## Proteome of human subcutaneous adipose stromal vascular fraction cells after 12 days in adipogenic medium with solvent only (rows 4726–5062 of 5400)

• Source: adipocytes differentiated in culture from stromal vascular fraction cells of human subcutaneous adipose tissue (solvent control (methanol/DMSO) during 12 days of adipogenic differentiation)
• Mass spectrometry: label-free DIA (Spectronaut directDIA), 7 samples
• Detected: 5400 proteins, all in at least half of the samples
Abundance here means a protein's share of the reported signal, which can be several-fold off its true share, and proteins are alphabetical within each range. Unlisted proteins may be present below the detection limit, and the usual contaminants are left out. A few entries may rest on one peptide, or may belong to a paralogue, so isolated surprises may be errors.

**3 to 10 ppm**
Angio-associated migratory cell protein (AAMP); Phospholipid-transporting ATPase ABCA1 (ABCA1); Aggrecan core protein (ACAN); Activin receptor type-1-like (ACVRL1); Afadin (AFDN); A-kinase anchor protein 13 (AKAP13); AKT-interacting protein (AKTIP); Succinate-semialdehyde dehydrogenase, mitochondrial (ALDH5A1); Ankyrin repeat and KH domain-containing protein 1 (ANKHD1); Ankyrin repeat domain-containing protein 29 (ANKRD29); Ankyrin repeat domain-containing protein 50 (ANKRD50); AP-4 complex subunit epsilon-1 (AP4E1); Methylthioribulose-1-phosphate dehydratase (APIP); Arf-GAP with Rho-GAP domain, ANK repeat and PH domain-containing protein 3 (ARAP3); ADP-ribosylation factor-like protein 6-interacting protein 4 (ARL6IP4); Armadillo repeat-containing X-linked protein 1 (ARMCX1); Armadillo repeat-containing X-linked protein 2 (ARMCX2); Tether containing UBX domain for GLUT4 (ASPSCR1); Autophagy-related protein 2 homolog B (ATG2B); Serine-protein kinase ATM (ATM); Sarcoplasmic/endoplasmic reticulum calcium ATPase 3 (ATP2A3); Renin receptor (ATP6AP2); ATP synthase mitochondrial F1 complex assembly factor 1 (ATPAF1); Attractin (ATRN); Beta-1,4-galactosyltransferase 4 (B4GALT4).
Pre-mRNA-splicing factor SPF27 (BCAS2); 2-oxoisovalerate dehydrogenase subunit beta, mitochondrial (BCKDHB); BET1-like protein (BET1L); BCL2/adenovirus E1B 19 kDa protein-interacting protein 3 (BNIP3); Bcl-2-related ovarian killer protein (BOK); Bromodomain-containing protein 3 (BRD3); Protein BRICK1 (BRK1); BSD domain-containing protein 1 (BSDC1); Protein BUD31 homolog (BUD31); Protein Njmu-R1 (C17orf75); Carbonic anhydrase 12 (CA12); Carbonic anhydrase 3 (CA3); Cerebral cavernous malformations 2 protein (CCM2); Cyclin-Y-like protein 1 (CCNYL1); Chromodomain Y-like protein (CDYL); Centrosomal protein of 41 kDa (CEP41); Centrosomal protein 43 (CEP43); Cilia- and flagella-associated protein 410 (CFAP410); Complement factor I (CFI); Mitochondrial intermembrane space import and assembly protein 40 (CHCHD4); Inhibitor of nuclear factor kappa-B kinase subunit alpha (CHUK); Claudin domain-containing protein 1 (CLDND1); Tetranectin (CLEC3B); Chloride intracellular channel protein 6 (CLIC6); Battenin (CLN3).
Cap-specific mRNA (nucleoside-2'-O-)-methyltransferase 1 (CMTR1); Cytochrome c oxidase assembly factor 6 homolog (COA6); COP9 signalosome complex subunit 7b (COPS7B); Crooked neck-like protein 1 (CRNKL1); Casein kinase I isoform gamma-3 (CSNK1G3); Cleavage stimulation factor subunit 1 (CSTF1); Pre-mRNA-splicing factor CWC22 homolog (CWC22); Disabled homolog 2-interacting protein (DAB2IP); DDB1- and CUL4-associated factor 16 (DCAF16); ATP-dependent RNA helicase DDX24 (DDX24); ATP-dependent RNA helicase DDX51 (DDX51); Diacylglycerol O-acyltransferase 1 (DGAT1); Pre-mRNA-splicing factor ATP-dependent RNA helicase DHX16 (DHX16); Endoribonuclease Dicer (DICER1); Disco-interacting protein 2 homolog C (DIP2C); DIS3-like exonuclease 2 (DIS3L2); DmX-like protein 1 (DMXL1); DnaJ homolog subfamily C member 2 (DNAJC2); Dolichyldiphosphatase 1 (DOLPP1); E3 ubiquitin-protein ligase DTX3L (DTX3L); Segment polarity protein dishevelled homolog DVL-2 (DVL2); Transcription factor COE4 (EBF4); Eukaryotic translation initiation factor 4E type 2 (EIF4E2); Elongator complex protein 5 (ELP5); ER membrane protein complex subunit 9 (EMC9).
Mitochondrial enolase superfamily member 1 (ENOSF1); Ectopic P granules protein 5 homolog (EPG5); Epiplakin (EPPK1); Receptor tyrosine-protein kinase erbB-2 (ERBB2); ERBB receptor feedback inhibitor 1 (ERRFI1); Exonuclease 3'-5' domain-containing protein 2 (EXD2); Nuclease EXOG, mitochondrial (EXOG); Exosome complex component RRP42 (EXOSC7); Exostosin-2 (EXT2); Proteinase-activated receptor 1 (F2R); Tissue factor (F3); Fatty acid desaturase 3 (FADS3); Protein FAM136A (FAM136A); FAST kinase domain-containing protein 2, mitochondrial (FASTKD2); Leucine-rich repeat transmembrane protein FLRT2 (FLRT2); Forkhead box protein O1 (FOXO1); FERM domain-containing protein 6 (FRMD6); Frataxin, mitochondrial (FXN); Neutral alpha-glucosidase C (GANC); Growth arrest-specific protein 7 (GAS7); Transcription factor GATA-6 (GATA6); Glycine cleavage system H protein, mitochondrial (GCSH); Growth/differentiation factor 15 (GDF15); Ribosome-releasing factor 2, mitochondrial (GFM2); GTPase IMAP family member 1 (GIMAP1).
GTPase IMAP family member 5 (GIMAP5); Cytokine-like nuclear factor N-PAC (GLYR1); Guanine nucleotide-binding protein subunit alpha-12 (GNA12); Bifunctional UDP-N-acetylglucosamine 2-epimerase/N-acetylmannosamine kinase (GNE); Integral membrane protein GPR180 (GPR180); Alanine aminotransferase 2 (GPT2); Growth factor receptor-bound protein 10 (GRB10); Gremlin-1 (GREM1); Glutathione S-transferase Mu 4 (GSTM4); Glutathione S-transferase Mu 5 (GSTM5); General transcription factor 3C polypeptide 2 (GTF3C2); General transcription factor 3C polypeptide 3 (GTF3C3); Translation factor GUF1, mitochondrial (GUF1); Histidine--tRNA ligase, mitochondrial (HARS2); Host cell factor 2 (HCFC2); Haloacid dehalogenase-like hydrolase domain-containing protein 3 (HDHD3); HEAT repeat-containing protein 3 (HEATR3); Homocysteine-responsive endoplasmic reticulum-resident ubiquitin-like domain member 1 protein (HERPUD1); Putative HLA class I histocompatibility antigen, alpha chain H (HLA-H); BLOC-2 complex member HPS5 (HPS5); Insulin-like growth factor 2 (IGF2); Interleukin-17 receptor A (IL17RA); Interleukin-6 receptor subunit beta (IL6ST); Integrin-linked kinase-associated serine/threonine phosphatase 2C (ILKAP); Protein IMPACT (IMPACT).
Inositol polyphosphate 4-phosphatase type II (INPP4B); Integrator complex subunit 6 (INTS6); Importin-11 (IPO11); Interferon regulatory factor 2-binding protein 2 (IRF2BP2); Probable E3 ubiquitin-protein ligase IRF2BPL (IRF2BPL); Integrin alpha-2 (ITGA2); Inositol 1,4,5-trisphosphate-gated calcium channel ITPR1 (ITPR1); Inositol 1,4,5-trisphosphate-gated calcium channel ITPR3 (ITPR3); Josephin-2 (JOSD2); KN motif and ankyrin repeat domain-containing protein 1 (KANK1); KAT8 regulatory NSL complex subunit 1-like protein (KANSL1L); Potassium channel subfamily K member 6 (KCNK6); ER lumen protein-retaining receptor 2 (KDELR2); Sickle tail protein homolog (KIAA1217); Kinase D-interacting substrate of 220 kDa (KIDINS220); Kinesin-like protein KIF13B (KIF13B); Acyl-CoA:lysophosphatidylglycerol acyltransferase 1 (LPGAT1); Leucine-rich repeat transmembrane neuronal protein 3 (LRRTM3); Cell growth-regulating nucleolar protein (LYAR); LYR motif-containing protein 1 (LYRM1); E3 ubiquitin-protein transferase MAEA (MAEA); Membrane-associated guanylate kinase, WW and PDZ domain-containing protein 1 (MAGI1); m-AAA protease-interacting protein 1, mitochondrial (MAIP1); Mitogen-activated protein kinase kinase kinase 3 (MAP3K3); Mitogen-activated protein kinase 13 (MAPK13).
Microtubule-associated protein RP/EB family member 2 (MAPRE2); Methylcrotonoyl-CoA carboxylase subunit alpha, mitochondrial (MCCC1); Mediator of RNA polymerase II transcription subunit 30 (MED30); Microfibrillar-associated protein 1 (MFAP1); E3 ubiquitin-protein ligase MIB1 (MIB1); Calcium uptake protein 1, mitochondrial (MICU1); Mesoderm induction early response protein 1 (MIER1); Misshapen-like kinase 1 (MINK1); Molybdenum cofactor biosynthesis protein 1 (MOCS1); Adenylyltransferase and sulfurtransferase MOCS3 (MOCS3); Vacuolar fusion protein MON1 homolog B (MON1B); Large ribosomal subunit protein bL33m (MRPL33); Small ribosomal subunit protein uS11m (MRPS11); Small ribosomal subunit protein uS14m (MRPS14); Small ribosomal subunit protein uS17m (MRPS17); Small ribosomal subunit protein bS21m (MRPS21); Small ribosomal subunit protein mS35 (MRPS35); Myocardin-related transcription factor A (MRTFA); DNA mismatch repair protein Msh2 (MSH2); Mitochondrial peptide methionine sulfoxide reductase (MSRA); Cytochrome c oxidase subunit 3 (MT-CO3); NADH-ubiquinone oxidoreductase chain 2 (MT-ND2); Myotubularin-related protein 12 (MTMR12); Phosphatidylinositol-3,5-bisphosphate 3-phosphatase MTMR14 (MTMR14); Poly(A) RNA polymerase, mitochondrial (MTPAP).
Mitochondrial transcription rescue factor 1 (MTRES1); Arylamine N-acetyltransferase 1 (NAT1); Neuron navigator 3 (NAV3); Condensin complex subunit 3 (NCAPG); Nuclear receptor coactivator 7 (NCOA7); NEDD4 family-interacting protein 1 (NDFIP1); Nebulette (NEBL); E3 ubiquitin-protein ligase NEDD4-like (NEDD4L); Nuclear factor of activated T-cells, cytoplasmic 3 (NFATC3); NF-kappa-B inhibitor beta (NFKBIB); Neuroguidin (NGDN); Nipped-B-like protein (NIPBL); Nucleolar protein 6 (NOL6); BOS complex subunit NOMO1 (NOMO1); Ribosome biogenesis protein NSA2 homolog (NSA2); Diphosphoinositol polyphosphate phosphohydrolase 3-alpha (NUDT10); Obscurin (OBSCN); Opioid growth factor receptor (OGFR); Noelin-2 (OLFM2); 3-oxoacyl-[acyl-carrier-protein] synthase, mitochondrial (OXSM); Phosphofurin acidic cluster sorting protein 2 (PACS2); RNA polymerase II-associated factor 1 homolog (PAF1); Pantothenate kinase 2, mitochondrial (PANK2); Pantothenate kinase 3 (PANK3); Poly(A) polymerase alpha (PAPOLA).
Poly(ADP-ribose) glycohydrolase (PARG); Protein mono-ADP-ribosyltransferase PARP14 (PARP14); Phenazine biosynthesis-like domain-containing protein (PBLD); Dual specificity calcium/calmodulin-dependent 3',5'-cyclic nucleotide phosphodiesterase 1B (PDE1B); Myomegalin (PDE4DIP); 3-phosphoinositide-dependent protein kinase 1 (PDPK1); Peroxisomal biogenesis factor 3 (PEX3); 6-phosphofructo-2-kinase/fructose-2,6-bisphosphatase 1 (PFKFB1); Protein-glucosylgalactosylhydroxylysine glucosidase (PGGHG); Phosphorylase b kinase gamma catalytic chain, liver/testis isoform (PHKG2); Pleckstrin homology-like domain family A member 3 (PHLDA3); Plakophilin-4 (PKP4); Urokinase plasminogen activator surface receptor (PLAUR); Pleckstrin homology domain-containing family A member 5 (PLEKHA5); Pleckstrin homology domain-containing family M member 2 (PLEKHM2); Plasmalemma vesicle-associated protein (PLVAP); Probable thioesterase PNKD (PNKD); Pancreatic triacylglycerol lipase (PNLIP); Protein POF1B (POF1B); DNA-directed RNA polymerase I subunit RPA1 (POLR1A); DNA-directed RNA polymerase II subunit RPB7 (POLR2G); DNA-directed RNA polymerase III subunit RPC2 (POLR3B); Phosphopantothenoylcysteine decarboxylase (PPCDC); E3 ubiquitin-protein ligase PPP1R11 (PPP1R11); Protein phosphatase 1 regulatory subunit 14A (PPP1R14A).
Proline-rich protein PRCC (PRCC); Protein prune homolog 2 (PRUNE2); Proteasome assembly chaperone 4 (PSMG4); Periodic tryptophan protein 2 homolog (PWP2); Rab GTPase-activating protein 1-like (RABGAP1L); RalA-binding protein 1 (RALBP1); Ran-binding protein 6 (RANBP6); RNA-binding protein 12B (RBM12B); Retinol dehydrogenase 5 (RDH5); N-acylglucosamine 2-epimerase (RENBP); RAB6A-GEF complex partner protein 2 (RGP1); Ras and Rab interactor 1 (RIN1); Ras and Rab interactor 3 (RIN3); RAD50-interacting protein 1 (RINT1); 2-5A-dependent ribonuclease (RNASEL); RING finger protein 11 (RNF11); E3 ubiquitin ligase RNF121 (RNF121); E3 ubiquitin-protein ligase RNF170 (RNF170); Ribosomal RNA-processing protein 8 (RRP8); Arginine/serine-rich coiled-coil protein 2 (RSRC2); Runt-related transcription factor 2 (RUNX2); Protein Smaug homolog 2 (SAMD4B); Sterile alpha motif domain-containing protein 9 (SAMD9); NAD(+) hydrolase SARM1 (SARM1); Serine--tRNA ligase, mitochondrial (SARS2).
Protein SCAF11 (SCAF11); Stearoyl-CoA desaturase (SCD); Protein-associating with the carboxyl-terminal domain of ezrin (SCYL3); Syndecan-4 (SDC4); Septin-4 (SEPTIN4); Shiftless antiviral inhibitor of ribosomal frameshifting protein (SHFL); Monocarboxylate transporter 2 (SLC16A7); Solute carrier family 25 member 32 (SLC25A32); Solute carrier family 2, facilitated glucose transporter member 5 (SLC2A5); High affinity copper uptake protein 1 (SLC31A1); Solute carrier family 41 member 3 (SLC41A3); Kanadaptin (SLC4A1AP); SWI/SNF-related matrix-associated actin-dependent regulator of chromatin subfamily A member 1 (SMARCA1); SWI/SNF-related matrix-associated actin-dependent regulator of chromatin subfamily D member 2 (SMARCD2); Structural maintenance of chromosomes protein 2 (SMC2); Structural maintenance of chromosomes protein 4 (SMC4); Cyclic GMP-AMP phosphodiesterase SMPDL3A (SMPDL3A); Histone-lysine N-methyltransferase SMYD3 (SMYD3); Sorting nexin-24 (SNX24); Ankyrin repeat domain-containing protein SOWAHC (SOWAHC); Sperm-associated antigen 7 (SPAG7); Spastin (SPAST); Spermatogenesis-associated serine-rich protein 2 (SPATS2); Cytospin-B (SPECC1); Mitochondrial inner membrane m-AAA protease component paraplegin (SPG7).
Serine/arginine-rich splicing factor 4 (SRSF4); SUZ RNA-binding domain-containing (SZRD1); Phosphatidate cytidylyltransferase, mitochondrial (TAMM41); Transport and Golgi organization protein 6 homolog (TANGO6); Tapasin-related protein (TAPBPL); Transmembrane anterior posterior transformation protein 1 homolog (TAPT1); TBC1 domain family member 2A (TBC1D2); TBC1 domain family member 8B (TBC1D8B); Transcription elongation factor A protein-like 2 (TCEAL2); Transcriptional enhancer factor TEF-1 (TEAD1); Tectonin beta-propeller repeat-containing protein 1 (TECPR1); Telomeric repeat-binding factor 2 (TERF2); Testis-expressed protein 2 (TEX2); Tissue factor pathway inhibitor 2 (TFPI2); TLE family member 5 (TLE5); Transmembrane protein 115 (TMEM115); Transmembrane protein 120A (TMEM120A); Transmembrane protein 127 (TMEM127); Transmembrane protein 209 (TMEM209); Transmembrane protein 65 (TMEM65); Transmembrane protein 87B (TMEM87B); TATA element modulatory factor (TMF1); Protein O-mannosyl-transferase TMTC4 (TMTC4); Tumor necrosis factor alpha-induced protein 8 (TNFAIP8); TNF receptor-associated factor 2 (TRAF2).
Tripartite motif-containing protein 26 (TRIM26); E3 ubiquitin-protein ligase TRIM38 (TRIM38); Tripartite motif-containing protein 5 (TRIM5); Activating signal cointegrator 1 (TRIP4); Mitochondrial tRNA-specific 2-thiouridylase 1 (TRMU); Pseudouridylate synthase TRUB1 (TRUB1); TSC22 domain family protein 3 (TSC22D3); Tetraspanin-14 (TSPAN14); Alpha-tocopherol transfer protein-like (TTPAL); Tubulin alpha-4A chain (TUBA4A); Gamma-tubulin complex component 6 (TUBGCP6); Gamma-taxilin (TXLNG); Thioredoxin-like protein 4A (TXNL4A); Ubiquitin-ribosomal protein eL40 fusion protein (UBA52); E3 ubiquitin-protein ligase UBR5 (UBR5); Regulator of nonsense transcripts 3B (UPF3B); Ubiquitin carboxyl-terminal hydrolase 19 (USP19); Ubiquitin carboxyl-terminal hydrolase 4 (USP4); UV radiation resistance-associated gene protein (UVRAG); Vascular endothelial growth factor C (VEGFC); Vacuolar protein sorting-associated protein 41 homolog (VPS41); von Willebrand factor A domain-containing protein 1 (VWA1); WD repeat-containing protein 3 (WDR3); WD repeat domain phosphoinositide-interacting protein 3 (WDR45B); WD repeat-containing protein 48 (WDR48).
Zinc finger CCCH domain-containing protein 14 (ZC3H14); Zinc finger CCCH domain-containing protein 18 (ZC3H18); Zinc finger CCCH domain-containing protein 4 (ZC3H4); Zinc finger CCCH domain-containing protein 7B (ZC3H7B); Zinc finger CCCH-type antiviral protein 1-like (ZC3HAV1L); AN1-type zinc finger protein 6 (ZFAND6); Zinc finger protein 286A (ZNF286A); Zinc finger protein 503 (ZNF503); NFX1-type zinc finger-containing protein 1 (ZNFX1); Protein ZNRD2 (ZNRD2); Zinc finger Ran-binding domain-containing protein 2 (ZRANB2); Protein zyg-11 homolog B (ZYG11B).